Title: adar, Adenosine deaminase RNA-specific, Danio rerio [A0A8M1P8J0]

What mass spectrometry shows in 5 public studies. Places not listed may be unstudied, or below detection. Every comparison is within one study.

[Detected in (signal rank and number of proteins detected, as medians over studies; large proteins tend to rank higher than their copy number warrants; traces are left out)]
liver: no. 2300 of 5200 (1 study)
PAC2 cells: no. 2800 of 6400 (1 study)
atrium: no. 2700 of 5300 (1 study)
ventricle: no. 2700 of 5000 (1 study)
sperm: no. 3000 of 4700 (1 study)
larval trunk: no. 3400 of 5700 (1 study)